ADF2 Actin-depolymerizing factor 2, Oryza sativa

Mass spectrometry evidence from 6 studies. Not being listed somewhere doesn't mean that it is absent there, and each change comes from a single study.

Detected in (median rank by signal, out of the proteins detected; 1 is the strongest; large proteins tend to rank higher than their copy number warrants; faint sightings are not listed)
- seed	no. 810 of 6000 (1 study)
- leaf	no. 3000 of 6800 (4 studies, 1600 to 3800)
- shoot	no. 2600 of 4300 (1 study)
- shoot (Oryza sativa with Rhizoctonia solani)	no. 2600 of 4300 (1 study)

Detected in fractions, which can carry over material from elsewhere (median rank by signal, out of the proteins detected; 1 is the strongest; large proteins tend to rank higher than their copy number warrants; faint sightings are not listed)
- mature grain, starch granules	no. 340 of 1200 (1 study)

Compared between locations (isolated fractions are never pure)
- seed vs leaf, in Oryza sativa: 4.2-fold higher (n=3)